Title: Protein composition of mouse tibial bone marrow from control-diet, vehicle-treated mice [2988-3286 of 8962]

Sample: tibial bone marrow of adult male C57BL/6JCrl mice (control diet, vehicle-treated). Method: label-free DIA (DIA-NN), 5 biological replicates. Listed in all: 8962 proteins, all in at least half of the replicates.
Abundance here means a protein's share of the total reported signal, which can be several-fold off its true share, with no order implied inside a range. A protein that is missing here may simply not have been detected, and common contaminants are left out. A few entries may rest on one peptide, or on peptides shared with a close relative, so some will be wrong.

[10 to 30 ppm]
symbol	name
Abcf3	ATP-binding cassette sub-family F member 3
Abhd16a	Phosphatidylserine lipase ABHD16A
Adar	Double-stranded RNA-specific adenosine deaminase
Agpat5	1-acyl-sn-glycerol-3-phosphate acyltransferase epsilon
Agrn	Agrin
Ahctf1	Protein ELYS
Ahcyl2	Adenosylhomocysteinase
Akap12	A-kinase anchor protein 12
Akr1c13	Aldo-keto reductase family 1 member C13
Aldh1a7	Aldehyde dehydrogenase, cytosolic 1
Apob	Apolipoprotein B-100
Arfgap2	ADP-ribosylation factor GTPase-activating protein 2
Arfgap3	ADP-ribosylation factor GTPase-activating protein 3
Arfgef2	Brefeldin A-inhibited guanine nucleotide-exchange protein 2
Arhgap9	ArhGAP9
Arl3	ADP-ribosylation factor-like protein 3
Armc10	Armadillo repeat-containing protein 10
Arpp19	cAMP-regulated phosphoprotein 19
Asf1a	Histone chaperone ASF1A
Atg4b	Cysteine protease
Atl2	Atlastin-2
Atp13a1	Endoplasmic reticulum transmembrane helix translocase
Atp1b2	Sodium/potassium-transporting ATPase subunit beta-2
Aurka	Aurora kinase A
Bcl10	B-cell lymphoma/leukemia 10
Bcl7c	B-cell CLL/lymphoma 7 protein family member C
Birc2	Baculoviral IAP repeat-containing protein 2
Birc6	Dual E2 ubiquitin-conjugating enzyme/E3 ubiquitin-protein ligase BIRC6
Bltp3b	Bridge-like lipid transfer protein family member 3B
Bnip1	Vesicle transport protein SEC20
Bud31	Protein BUD31 homolog
Cactin	Splicing factor Cactin
Camk2g	Calcium/calmodulin-dependent protein kinase type II subunit gamma
Casp7	Caspase-7
Cbr2	Carbonyl reductase [NADPH] 2
Ccdc22	Coiled-coil domain-containing protein 22
Ccdc47	PAT complex subunit CCDC47
Cd180	CD180 antigen
Cd81	CD81 antigen
Cdc40	Pre-mRNA-processing factor 17
Cenpa	Histone H3-like centromeric protein A
Cfi	Complement factor I
Cfp	Properdin
Chchd2	Coiled-coil-helix-coiled-coil-helix domain-containing protein 2
Chkb	Choline/ethanolamine kinase
Chrac1	Chromatin accessibility complex protein 1
Clasp1	CLIP associating protein 1
Clp1	Polyribonucleotide 5'-hydroxyl-kinase Clp1
Clptm1	Putative lipid scramblase CLPTM1
Cluh	Clustered mitochondria protein homolog
Cntrl	Centriolin
Cog4	Conserved oligomeric Golgi complex subunit 4
Cplx2	Complexin-2
Cpsf2	Cleavage and polyadenylation specificity factor subunit 2
Crnkl1	Crooked neck-like protein 1
Ctbp2	C-terminal-binding protein 2
Ctbs	Di-N-acetylchitobiase
Ctdspl2	CTD small phosphatase-like protein 2
Cwc22	Pre-mRNA-splicing factor CWC22 homolog
Cwf19l1	CWF19-like protein 1
Cyth4	Cytohesin-4
D8Ertd738e	Leydig cell tumor 10 kDa protein homolog
Dag1	Dystroglycan 1
Dbr1	Lariat debranching enzyme
Dbt	Lipoamide acyltransferase component of branched-chain alpha-keto acid dehydrogenase complex, mitochondrial
Ddx18	ATP-dependent RNA helicase DDX18
Ddx27	Probable ATP-dependent RNA helicase DDX27
Diaph2	Protein diaphanous homolog 2
Dmap1	DNA methyltransferase 1-associated protein 1
Dna2	DNA replication ATP-dependent helicase/nuclease DNA2
Dnaaf5	Dynein axonemal assembly factor 5
Dnmt3a	DNA (cytosine-5)-methyltransferase 3A
Dok1	Docking protein 1
Dpp9	Dipeptidyl peptidase 9
Dync1li2	Cytoplasmic dynein 1 light intermediate chain 2
Eef2k	Eukaryotic elongation factor 2 kinase
Ehd3	EH domain-containing protein 3
Eif2ak2	Interferon-induced, double-stranded RNA-activated protein kinase
Eif2b1	Translation initiation factor eIF2B subunit alpha
Elmo2	Engulfment and cell motility protein 2
Emd	Emerin
Ep300	Histone acetyltransferase p300
Ephx2	Bifunctional epoxide hydrolase 2
Epn1	Epsin-1
Esyt2	Extended synaptotagmin-2
Evl	Ena/VASP-like protein
Exoc2	Exocyst complex component 2
Exoc3	Exocyst complex component 3
Exoc5	Exocyst complex component 5
Exosc2	Exosome complex component RRP4
Exosc6	Exosome complex component MTR3
Exosc8	Exosome complex component RRP43
Fam114a2	Protein FAM114A2
Fam177a1	Protein FAM177A1
Fam241a	Uncharacterized protein FAM241A
Fcho1	F-BAR domain only protein 1
Fmod	Fibromodulin
Fmr1	Fragile X messenger ribonucleoprotein 1
Foxred1	FAD-dependent oxidoreductase domain-containing protein 1
Ftsj3	pre-rRNA 2'-O-ribose RNA methyltransferase FTSJ3
Fubp3	Far upstream element (FUSE) binding protein 3
Gbp2	Guanylate-binding protein 2
Gbp7	Guanylate-binding protein 7
Gcdh	Glutaryl-CoA dehydrogenase, mitochondrial
Ghitm	Growth hormone-inducible transmembrane protein
Gins2	DNA replication complex GINS protein PSF2
Gmppa	Mannose-1-phosphate guanylyltransferase regulatory subunit alpha
Gng5	Guanine nucleotide-binding protein G(I)/G(S)/G(O) subunit gamma-5
Gnpda2	Glucosamine-6-phosphate deaminase 2
Golga3	Golgin A3
Golga5	Golgin subfamily A member 5
Golga7	Golgin subfamily A member 7
Golim4	Golgi integral membrane protein 4
Golt1b	Vesicle transport protein GOT1B
Gpcpd1	Glycerophosphocholine phosphodiesterase GPCPD1
Gphn	Gephyrin
Gpsm3	G-protein-signaling modulator 3
Grk6	G protein-coupled receptor kinase
Gtf2f1	General transcription factor IIF subunit 1
Gtpbp2	GTP-binding protein 2
H2-Q7	H-2 class I histocompatibility antigen, Q7 alpha chain
Hacd3	Very-long-chain (3R)-3-hydroxyacyl-CoA dehydratase 3
Hdac10	Polyamine deacetylase HDAC10
Hdhd2	Haloacid dehalogenase-like hydrolase domain-containing protein 2
Hgsnat	Heparan-alpha-glucosaminide N-acetyltransferase
Hint2	Adenosine 5'-monophosphoramidase HINT2
Hip1r	Huntingtin-interacting protein 1-related protein
Hspb1	Heat shock protein beta-1
Htt	Huntingtin
Igkv6-15	Immunoglobulin kappa variable 6-15
Ints6	Integrator complex subunit 6
Iqgap3	IQ motif containing GTPase activating protein 3
Iscu	Iron-sulfur cluster assembly enzyme ISCU
Itga6	Integrin alpha-6
Itpr2	Inositol 1,4,5-trisphosphate-gated calcium channel ITPR2
Kif2c	Kinesin-like protein KIF2C
Kifc5b	Kinesin-like protein
Klkb1	Plasma kallikrein
Ktn1	Kinectin 1
Kxd1	KxDL motif-containing protein 1
Lars2	Probable leucine--tRNA ligase, mitochondrial
Lgalsl	Galectin-related protein
Lig3	DNA ligase 3
Lin7c	Protein lin-7 homolog C
Lpcat2	Lysophosphatidylcholine acyltransferase 2
Lrrc20	Leucine-rich repeat-containing protein 20
Lrrc40	Leucine-rich repeat-containing protein 40
Ltb4r	Leukotriene B4 receptor 1
Luc7l	Putative RNA-binding protein Luc7-like 1
Lyrm4	LYR motif-containing protein 4
Map3k20	Mitogen-activated protein kinase kinase kinase 20
Mapk9	Mitogen-activated protein kinase 9
Mark2	Serine/threonine-protein kinase MARK2
Maz	MYC-associated zinc finger protein (purine-binding transcription factor)
Mbd2	Methyl-CpG-binding domain protein 2
Mcrip1	Mapk-regulated corepressor-interacting protein 1
Mcu	Calcium uniporter protein, mitochondrial
Mcur1	Mitochondrial calcium uniporter regulator 1
Mfap2	Microfibrillar-associated protein 2
Mfsd5	Molybdate-anion transporter
Micos13	MICOS complex subunit MIC13
Mmrn1	Multimerin-1
Morf4l1	Mortality factor 4-like protein 1
Mrpl37	Large ribosomal subunit protein mL37
Mrps10	Small ribosomal subunit protein uS10m
Mrps22	Small ribosomal subunit protein mS22
mt-Co3	Cytochrome c oxidase subunit 3
Mthfsl	5-formyltetrahydrofolate cyclo-ligase
Mtif2	Translation initiation factor IF-2, mitochondrial
Mtx1	Metaxin-1
Myl4	Myosin light chain 4
Myo9b	Myosin IXb
Nagk	N-acetyl-D-glucosamine kinase
Nat10	RNA cytidine acetyltransferase
Nck1	SH2/SH3 adapter protein Nck1
Ndrg1	Protein NDRG1
Ndufb1	NADH dehydrogenase [ubiquinone] 1 beta subcomplex subunit 1
Nek7	Serine/threonine-protein kinase Nek7
Nek9	Serine/threonine-protein kinase Nek9
Nid1	Nidogen-1
Nif3l1	NIF3-like protein 1
Nip7	60S ribosome subunit biogenesis protein NIP7 homolog
Nisch	Nischarin
Nit1	Deaminated glutathione amidase
Nmes1	Normal mucosa of esophagus-specific gene 1 protein
Nob1	RNA-binding protein NOB1
Npc1	NPC intracellular cholesterol transporter 1
Nploc4	NPL4 homolog, ubiquitin recognition factor
Nudt16l1	Tudor-interacting repair regulator protein
Nup160	Nuclear pore complex protein Nup160
Nup43	Nucleoporin Nup43
Nup88	Nuclear pore complex protein Nup88
Ogfr	Opioid growth factor receptor
Opa1	Dynamin-like GTPase OPA1, mitochondrial
Orc1	Origin recognition complex subunit 1
P2rx4	P2X purinoceptor
Pc	Pyruvate carboxylase, mitochondrial
Pde12	2',5'-phosphodiesterase 12
Pde5a	cGMP-specific 3',5'-cyclic phosphodiesterase
Pelp1	Proline-, glutamic acid- and leucine-rich protein 1
Pfkfb4	6-phosphofructo-2-kinase/fructose-2,6-bisphosphatase 4
Pgm3	Phosphoacetylglucosamine mutase
Phip	PH-interacting protein
Pilrb2	Paired immunoglobulin-like type 2 receptor beta-2
Pola1	DNA polymerase alpha catalytic subunit
Ppme1	Protein phosphatase methylesterase 1
Ppp1cc	Serine/threonine-protein phosphatase PP1-gamma catalytic subunit
Ppp2ca	Serine/threonine-protein phosphatase 2A catalytic subunit alpha isoform
Ppp6r2	Serine/threonine-protein phosphatase 6 regulatory subunit 2
Prkab1	5'-AMP-activated protein kinase subunit beta-1
Prkca	Protein kinase C
Prkch	Protein kinase C eta type
Prkra	Interferon-inducible double-stranded RNA-dependent protein kinase activator A
Prmt9	Protein arginine N-methyltransferase 9
Prp4k	Serine/threonine-protein kinase PRP4 homolog
Prpf38a	Pre-mRNA-splicing factor 38A
Psme4	Proteasome activator complex subunit 4
Psmg3	Proteasome assembly chaperone 3
Pstpip2	Proline-serine-threonine phosphatase-interacting protein 2
Ptcd3	Small ribosomal subunit protein mS39
Ptgr3	Prostaglandin reductase-3
Ptp4a2	Protein tyrosine phosphatase type IVA 2
Ptprj	Receptor-type tyrosine-protein phosphatase eta
Pwp1	Periodic tryptophan protein 1 homolog
Rae1	mRNA export factor
Ralgapb	Ral GTPase activating protein, beta subunit (non-catalytic)
Rbm10	RNA-binding protein 10
Rbm7	RNA-binding protein 7
Rcor1	REST corepressor 1
Resf1	Retroelement silencing factor 1
Rfk	Riboflavin kinase
Rftn1	Raftlin
Rgs18	Regulator of G-protein signaling 18
Rgs19	Regulator of G-protein signaling 19
Rin3	Ras and Rab interactor 3
Riox2	Ribosomal oxygenase 2
Ripor2	Rho family-interacting cell polarization regulator 2
Rock2	Rho-associated protein kinase
Safb2	Scaffold attachment factor B2
Sart1	U4/U6.U5 tri-snRNP-associated protein 1
Scamp3	Secretory carrier-associated membrane protein
Scyl2	SCY1-like protein 2
Sec16a	Protein transport protein Sec16A
Septin4	Septin-4
Serpina3n	Serine (or cysteine) peptidase inhibitor, clade A, member 3N
Setd3	Actin-histidine N-methyltransferase
Sfr1	Swi5-dependent recombination DNA repair protein 1 homolog
Sin3a	Paired amphipathic helix protein Sin3a
Slc37a2	Glucose-6-phosphate exchanger SLC37A2
Smpd4	Sphingomyelin phosphodiesterase 4
Smpdl3a	Cyclic GMP-AMP phosphodiesterase SMPDL3A
Snf8	Vacuolar-sorting protein SNF8
Snrpc	U1 small nuclear ribonucleoprotein C
Spag9	C-Jun-amino-terminal kinase-interacting protein 4
Srp19	Signal recognition particle 19 kDa protein
Stag1	Cohesin subunit SA-1
Stfa1	Stefin-1
Stx2	Syntaxin 2
Stxbp3	Syntaxin-binding protein 3
Stxbp5	Syntaxin-binding protein 5
Sult1a1	Sulfotransferase
Suz12	Polycomb protein Suz12
Syf2	Pre-mRNA-splicing factor SYF2
Sympk	Symplekin
Synj2bp	Synaptojanin-2-binding protein
Syvn1	E3 ubiquitin-protein ligase synoviolin
Taf1	Transcription initiation factor TFIID subunit 1
Tarbp1	tRNA (guanosine(18)-2'-O)-methyltransferase TARBP1
Tfip11	Tuftelin-interacting protein 11
Tgfb1	Transforming growth factor beta-1 proprotein
Tgtp2/Tgtp1	T-cell-specific guanine nucleotide triphosphate-binding protein 2
Them6	Protein THEM6
Tma16	Translation machinery-associated protein 16
Tmed4	Transmembrane emp24 domain-containing protein 4
Tns1	Tensin 1
Tomm20	Mitochondrial import receptor subunit TOM20 homolog
Tomm22	Mitochondrial import receptor subunit TOM22 homolog
Tonsl	Tonsoku-like protein
Tradd	Tumor necrosis factor receptor type 1-associated DEATH domain protein
Trappc5	Trafficking protein particle complex subunit 5
Tst	Thiosulfate sulfurtransferase
Txn2	Thioredoxin, mitochondrial
Uba5	Ubiquitin-like modifier-activating enzyme 5
Uba7	Ubiquitin-like modifier-activating enzyme 7
Ube3a	Ubiquitin-protein ligase E3A
Usp10	Ubiquitin carboxyl-terminal hydrolase 10
Usp47	Ubiquitin carboxyl-terminal hydrolase 47
Vma21	Vacuolar ATPase assembly integral membrane protein Vma21
Vps53	Vacuolar protein sorting-associated protein 53 homolog
Wdr43	WD repeat-containing protein 43
Wdr91	WD repeat-containing protein 91
Wnk1	Serine/threonine-protein kinase WNK1
Xrcc1	DNA repair protein XRCC1
Xrcc5	X-ray repair cross-complementing protein 5
Xrcc6	X-ray repair complementing defective repair in Chinese hamster cells 6
Ylpm1	YLP motif containing 1
Zc3h13	Zinc finger CCCH domain-containing protein 13
Zranb2	Zinc finger Ran-binding domain-containing protein 2
Zzef1	Zinc finger, ZZ-type with EF hand domain 1